Galnt7, N-acetylgalactosaminyltransferase 7, Mus musculus

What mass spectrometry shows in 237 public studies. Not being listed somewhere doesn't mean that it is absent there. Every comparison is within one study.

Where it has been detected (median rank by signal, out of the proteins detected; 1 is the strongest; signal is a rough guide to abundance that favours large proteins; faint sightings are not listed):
- sublingual gland — no. 100 of 3900 (1 study)
- colon epithelium (Mus musculus with Citrobacter rodentium) — no. 190 of 6300 (1 study)
- colon epithelial cells — no. 220 of 4700 (5 studies, 150 to 2900)
- gastric epithelial cells — no. 220 of 4400 (1 study)
- proximal colon — no. 320 of 5900 (1 study)
- N9 microglia — no. 400 of 6300 (1 study)
- submandibular gland — no. 330 of 3900 (1 study)
- distal colon — no. 510 of 6000 (1 study)
- intestinal epithelial cells — no. 560 of 7300 (1 study)
- intestinal crypt (Paneth cell-enriched) — no. 230 of 1000 (1 study)
- Paneth cells (Mus musculus with Salmonella enterica) — no. 520 of 4600 (1 study)
- large intestine — no. 660 of 7300 (1 study)
- Paneth cells — no. 610 of 4600 (1 study)
- RAW264.7 cells (Mus musculus with Streptococcus suis) — no. 540 of 2800 (1 study)
- colon — no. 650 of 3700 (10 studies, middle half 590 to 930)
- colon secretory progenitor cells — no. 360 of 1100 (1 study)
- small intestine epithelium — no. 710 of 4200 (2 studies, 680 to 740)
- ML-1 cells — no. 960 of 7000 (1 study)
- ileum — no. 900 of 6100 (1 study)
- tear fluid — no. 450 of 1300 (2 studies, 350 to 550)
- RAW264.7 cells — no. 1100 of 4900 (5 studies, 830 to 1600)
- J774A.1 cells — no. 1200 of 5900 (1 study)
- IMG microglial cells — no. 1400 of 7700 (2 studies, 1200 to 1500)
- E0771 cells — no. 1200 of 6000 (1 study)
- NSC-34 cells — no. 1300 of 6300 (1 study)
- colon enterocytes — no. 650 of 1500 (1 study)
- colon absorptive progenitor cells — no. 700 of 1600 (1 study)
- stomach — no. 1500 of 7700 (3 studies, 1500 to 3200)
- colon (Mus musculus with Citrobacter rodentium) — no. 1200 of 4700 (1 study)
- cecum — no. 1100 of 4200 (1 study)
- pancreas — no. 1600 of 7000 (3 studies, 1200 to 2500)
- T-cell blasts — no. 1200 of 4100 (1 study)
- Th17 cells — no. 1500 of 6000 (1 study)
- intestinal villus — no. 600 of 1000 (1 study)
- B16-F10 cells — no. 1700 of 7400 (1 study)
- intestinal crypts — no. 1200 of 3800 (2 studies, 400 to 2000)
- BV-2 cells — no. 1500 of 6200 (3 studies, 1300 to 2400)
- induced regulatory T cells — no. 1200 of 3800 (1 study)
- jejunum — no. 1500 of 5400 (3 studies, 1200 to 2100)
- MutuDC cells — no. 1600 of 6400 (1 study)
- intestinal organoids — no. 1400 of 4600 (3 studies, 940 to 1400)
- podocytes — no. 1800 of 7400 (1 study)
- small intestine — no. 1600 of 6000 (2 studies)
- bone marrow-derived macrophages — no. 1500 of 5600 (10 studies, middle half 1300 to 1800)
- bone marrow-derived dendritic cells (Mus musculus with Murine coronavirus) — no. 1000 of 2600 (1 study)
- Ba/F3 cells — no. 1600 of 5300 (2 studies, 1500 to 1600)
- intestine — no. 1700 of 6000 (4 studies, 790 to 4800)
- cortical GFP-negative cells — no. 1500 of 4700 (1 study)
- lymph node T cells — no. 1800 of 7000 (1 study)
- cerebrospinal fluid — no. 980 of 1900 (1 study)
- preosteoclasts — no. 1700 of 5600 (1 study)
- Hoxb8-derived macrophages — no. 1600 of 5100 (2 studies, 1000 to 2200)
- cultured microglia — no. 1900 of 7000 (1 study)
- osteoclasts — no. 1300 of 3400 (1 study)
- T cells — no. 1900 of 6100 (3 studies, 1400 to 2300)
- LLC cells — no. 1800 of 5500 (1 study)
- Th2 cells — no. 2100 of 7200 (2 studies, 1700 to 2500)
- cortical astrocytes — no. 2000 of 6500 (1 study)
- naive CD4+ T cells — no. 1600 of 4200 (2 studies, 1400 to 1800)
- spinal cord macrophages — no. 2500 of 8400 (1 study)
- cytotoxic T cells — no. 2200 of 6600 (5 studies, 1700 to 2500)
- blood plasma — no. 1400 of 2400 (1 study)
- bone marrow-derived dendritic cells — no. 1500 of 2900 (2 studies, 1100 to 2000)
- NIH-3T3 cells — no. 2300 of 6200 (4 studies, 2000 to 2900)
- natural killer cells — no. 2000 of 4600 (2 studies, 1700 to 2200)
- immortalized macrophages — no. 1700 of 3400 (2 studies, 1000 to 2400)
- tenocytes — no. 2300 of 6200 (1 study)
- somites — no. 2600 of 7500 (1 study)
- CD4+ T cells — no. 2500 of 7100 (6 studies, 1200 to 3300)
- blood basophils — no. 1800 of 3700 (1 study)
- immortalized bone marrow-derived macrophages — no. 2100 of 5100 (3 studies, 1700 to 2900)
- pancreatic cancer organoids — no. 2100 of 5100 (1 study)
- anterior presomitic mesoderm — no. 2600 of 7500 (1 study)
- Neuro-2a cells — no. 2600 of 7200 (2 studies, 1900 to 3300)
- activated splenocytes — no. 2200 of 5000 (1 study)
- saliva — no. 1600 of 2700 (1 study)
- peritoneal mast cells — no. 2200 of 4700 (1 study)
- microglia — no. 2600 of 6300 (7 studies, 980 to 4100)
- bEnd.3 cells — no. 2500 of 5600 (1 study)
- hematopoietic progenitor cells — no. 2700 of 6600 (1 study)
- posterior presomitic mesoderm — no. 2900 of 7400 (1 study)
- paw skin — no. 2800 of 6900 (2 studies, 2700 to 3000)
- activated CD4+ T cells — no. 2300 of 4400 (1 study)
- embryonic fibroblasts — no. 2900 of 6600 (14 studies, middle half 2600 to 3800)
- BMA3.1A7 cells — no. 2700 of 5500 (1 study)
- blood progenitor cells — no. 3300 of 8300 (1 study)
- sperm — no. 2600 of 4700 (2 studies, 2300 to 2800)
- KP-1 cells — no. 2300 of 3600 (1 study)
- C2C12 cells — no. 3200 of 7200 (1 study)
- peritoneal exudate cells — no. 2600 of 4700 (1 study)
- pancreatic epithelial cells — no. 2800 of 5400 (1 study)
- gonadal white adipocytes — no. 3400 of 7600 (1 study)
- CD8+ T cells — no. 3300 of 6800 (9 studies, middle half 2400 to 3600)
- peritoneal macrophages — no. 3300 of 6800 (1 study)
- B16 cells — no. 3000 of 5600 (1 study)
- ovary — no. 3100 of 5900 (1 study)
- visceral adipose tissue — no. 3800 of 8700 (1 study)
- calvarial osteoblasts — no. 2800 of 4800 (1 study)
- head — no. 3100 of 5800 (1 study)
- pancreatic islets — no. 3500 of 7200 (4 studies, 2400 to 4800)
- embryo — no. 3200 of 5700 (1 study)
- retina — no. 3700 of 7500 (2 studies, 2200 to 5200)
- embryonic stem cells — no. 3300 of 5700 (6 studies, 2300 to 5000)
- gastruloids — no. 3300 of 5500 (1 study)
- epididymal white adipose tissue — no. 2900 of 4400 (1 study)
- thymus — no. 3900 of 7900 (2 studies, 3100 to 4700)
- liver-recruited macrophages — no. 3000 of 4600 (1 study)
- small cell lung cancer cells — no. 3400 of 5700 (1 study)
- bone marrow inflammatory monocytes — no. 3600 of 6700 (1 study)
- naive CD8+ T cells — no. 3100 of 4700 (2 studies, 3000 to 3200)
- γδT17 cells — no. 3500 of 6100 (1 study)
- spermatogonia — no. 3800 of 7300 (1 study)
- spinal cord stem cell cultures — no. 4000 of 7700 (1 study)
- B cells — no. 3900 of 7200 (2 studies, 3300 to 4400)
- activated B cells — no. 4000 of 7800 (2 studies, 4000 to 4100)
- LM3 cells — no. 3600 of 5800 (1 study)
- AML cells — no. 3600 of 5600 (1 study)
- mast cells — no. 3900 of 6600 (1 study)
- embryo head — no. 4200 of 7400 (1 study)
- pancreatic cancer cells — no. 4100 of 7100 (1 study)
- brown adipose tissue — no. 4400 of 7900 (1 study)
- kidney — no. 4100 of 6700 (4 studies, 1500 to 4700)
- spermatocytes — no. 4200 of 7000 (1 study)
- spleen — no. 4600 of 8100 (5 studies, 3500 to 5400)
- blood myeloid cells — no. 3900 of 6000 (1 study)
- hippocampus — no. 4200 of 6800 (1 study)
- mini-oocytes — no. 4000 of 6000 (1 study)
- testis — no. 4900 of 8900 (2 studies, 4900 to 5000)
- kidney tubules — no. 4200 of 6100 (2 studies, 3800 to 4500)
- glomeruli — no. 5300 of 9700 (1 study)
- liver sinusoidal endothelial cells — no. 4300 of 6500 (1 study)
- lung — no. 4500 of 7000 (3 studies, 3900 to 5900)
- round spermatids — no. 4600 of 7000 (1 study)
- subcutaneous adipose tissue — no. 5100 of 8700 (1 study)
- fibroblasts — no. 4900 of 7900 (1 study)
- liver — no. 5200 of 8600 (3 studies, 2500 to 5300)
- brain — no. 6000 of 11000 (1 study)
- mammary xenograft tumor (Homo sapiens with Mus musculus) — no. 5500 of 8100 (1 study)

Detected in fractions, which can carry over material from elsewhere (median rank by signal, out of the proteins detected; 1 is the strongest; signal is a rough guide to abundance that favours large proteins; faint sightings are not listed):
- COPI vesicles — no. 27 of 560 (1 study)
- intestine, integral membranes — no. 120 of 1900 (1 study)
- 8661 pancreatic cancer cells, culture medium — no. 180 of 2600 (1 study)
- placenta, extracellular vesicles — no. 270 of 1200 (1 study)
- M1 myeloid leukemia cells, cell surface — no. 250 of 990 (1 study)
- RAW264.7 cells, phagosomes — no. 690 of 2800 (1 study)
- intestinal organoids, mitochondria — no. 710 of 2700 (1 study)
- mesothelial cells, membranes — no. 1200 of 6000 (1 study)
- T-cell blasts, T-cell immunological synaptosomes — no. 950 of 3300 (1 study)
- bone marrow, membranes — no. 2000 of 8500 (1 study)

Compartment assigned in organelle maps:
- endoplasmic reticulum and golgi apparatus — E14TG2a cells

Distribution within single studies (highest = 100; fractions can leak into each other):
- intestinal crypt (Paneth cell-enriched) 100, intestinal villus 40, intestinal smooth muscle 6
- cultured microglia 100, BV-2 cells 72, microglia 36
- kidney 100, liver 61, brain 47
- large intestine 100, stomach 35, small intestine 29, kidney 8, down to subcutaneous white adipose tissue 5
- paw skin 100, dorsal root ganglion 12
- fractions of 4T1 cells: motile vesicles 100, 2800 g pellet 46, blebbisomes 14, large extracellular vesicles 13, down to small extracellular vesicles 6

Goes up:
- primary B cells from mouse lymph nodes, activated in culture | LPS + IL-4 stimulation vs naive | 7.2x (n=3)
- B cells purified from lymph nodes of adult C57BL/6 mice | anti-CD40 (40 h) vs naive | 2.7x (n=3)
- B cells purified from lymph nodes of adult C57BL/6 mice | anti-CD40 + IL-4 (40 h) vs naive | 6.3x (n=3)
- B cells purified from lymph nodes of adult C57BL/6 mice | anti-IgM (40 h) vs naive | 3.2x (n=3)
- B cells purified from lymph nodes of adult C57BL/6 mice | anti-IgM + anti-CD40 (40 h) vs naive | 3.3x (n=3); this study has 2 more such comparisons
- mitochondria isolated from immortalized mouse brown adipocytes differentiated in culture | Mtch2 siRNA knockdown vs control siRNA | 2.1x (n=4)
- C2C12 mouse myotubes | T-cadherin siRNA vs control siRNA | 1.5x (n=4)
- mouse embryonic fibroblasts and early iPSC colonies during reprogramming with Yamanaka factors | CYLD-deficient vs wild-type, day 3 of reprogramming | 1.6x (n=3)
- mouse embryonic fibroblasts and early iPSC colonies during reprogramming with Yamanaka factors | CYLD-deficient vs wild-type, day 4 of reprogramming | 1.8x (n=3)
- conditioned Opti-MEM medium (secretome) of doxycycline-induced Cas9 mouse embryonic fibroblasts | Dmxl1 and Dmxl2 double knockout vs control sgRNA | quantified only in Dmxl1/2 DKO (n=5)
- mouse embryonic stem cell-derived gastruloids | 72 h vs 0 h | quantified only in 72 h (n=3)
- mouse embryonic stem cell-derived gastruloids | 96 h vs 0 h | quantified only in 96 h (n=3)
- mouse embryonic stem cell-derived gastruloids | 120 h vs 0 h | 1.7x (n=3)
- liver of male C57BL/6 mice | CCl4 vs olive oil control | 1.3x (n=3)
- liver of mice | liver-specific Lonp1 knockout vs wild type | 2x (n=3)
- matrix vesicles isolated from extracellular matrix of MC3T3-E1 mouse osteoblast cultures | day 21 vs day 7 of osteogenic differentiation | 2.9x (n=3)
- mouse embryonic fibroblast (MEF) cells | osmotic stress (sucrose 450 mosm/L, 24 h) vs control medium, both mock transfected | 3.1x (n=5)
- mouse embryonic fibroblast (MEF) cells | osmotic stress (sucrose 450 mosm/L, 24 h) vs control medium, both Bpgm knockdown | 3.1x (n=5)
- CD11b-positive microglia isolated from cerebrum of mice | APP NL-G-F knock-in vs wild type, 12 months old | 2.1x (n=3)
- MutuDC dendritic cell line from mouse | CpG vs mock | 1.9x (n=3)
- preosteoclasts derived from mouse bone marrow cells cultured with M-CSF | RANKL vs no RANKL, both with M-CSF and arginine | 1.5x (n=4)
- right ventricle of mice | Pkp2 conditional knockout vs control | 1.5x (n=5)
- sciatic nerve of 4-week-old male mice | spared nerve injury vs sham surgery, 14 days after | 1.6x (n=6)
- back skin of adult mice | imiquimod with vehicle gel vs vehicle gel only | 2.3x (n=6)
- tear fluid of C57BL/6 mice | female vs male, in aged mice | 1.9x (n=9)
- urine of mice | 2 weeks of hormone pellet vs before treatment | 1.9x (n=8)

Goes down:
- secreted proteins in concentrated culture supernatant of mouse 9091 pancreatic cancer cells | trametinib plus nintedanib (3 days) vs untreated | 17x (n=3)
- secreted proteins in concentrated culture supernatant of mouse 9091 pancreatic cancer cells | trametinib plus nintedanib (7 days) vs untreated | 14x (n=3)
- primary CD4+ T cells from mice transduced with a Foxk1 vector vs primary CD4+ T cells from mice transduced with an empty vector | FOXK1 overexpression vs empty vector, both activated with CD3/CD28 for 48 h | 1.7x (n=4)
- isolated colonic epithelial cells of mice | epithelial Dhps deletion vs floxed control, both infected with Citrobacter rodentium | 1.7x (n=3)
- mouse E14Tg2a embryonic stem cells | serum/LIF steady state vs 2iL ground state | 3.6x (n=3)
- mouse E14Tg2a embryonic stem cells | epiblast-like stem cells (72 h) vs 2iL ground state | 1.5x (n=3)
- mouse E14Tg2a embryonic stem cells | 2iL to serum/LIF for 1 day vs 2iL | 1.7x (n=3)
- mouse E14Tg2a embryonic stem cells | 2iL to serum/LIF for 3 days vs 2iL | 1.7x (n=3); this study has 3 more such comparisons
- liver of female Lal-/- (lysosomal acid lipase-deficient) mice | lanifibranor (30 mg/kg, 21 days) vs vehicle | 1.5x (n=4)
- tears of adult female mice | corneal abrasion (18 h) vs basal, in Pax6+/+ mice | 1.7x (n=5)

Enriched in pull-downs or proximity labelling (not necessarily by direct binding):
- streptavidin pull-downs from mouse MuTuDC dendritic cells expressing TurboID-IRAP | biotin added vs no biotin, after yeast cell uptake | quantified only in with biotin (n=4)
- antibody-guided proximity-labeling pull-downs from mouse RAW264.7 macrophage cells | SSBP1 antibody vs PABPC1 antibody | 2.7x (n=3)

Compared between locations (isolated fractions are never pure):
- extracellular vesicles from mouse 4T1 breast cancer cells | MoVes vs small EVs | 20x higher (n=3)
- extracellular vesicles from mouse 4T1 breast cancer cells | MoVes vs large EVs | 6.8x higher (n=3)
- Mus musculus | secretory progenitors and deep crypt secretory cells vs stem cells | 6.4x higher (n=3)
- Mus musculus | GFP-positive interneurons vs GFP-negative cells, both sham | 1.8x higher (n=6)
- Mus musculus | cTECs vs mTECs | 1.4x lower (n=3)
- Mus musculus | distal vs proximal colon epithelium | 4.9x lower (n=4)
- laser-capture microdissected regions of mouse small intestine | crypt region (Paneth cell-enriched) vs villi | 2.5x higher (n=3)
- laser-capture microdissected regions of mouse small intestine | crypt region (Paneth cell-enriched) vs smooth muscle | 17x higher (n=3)
- Mus musculus | kidney vs brain | 2.1x higher (n=2)
- Mus musculus | epithelial cell-enriched fraction vs whole jejunum tissue | 1.5x higher (n=9)
- Mus musculus T-cell blasts | TIS vs parental cell lysate | 2.7x lower (n=3)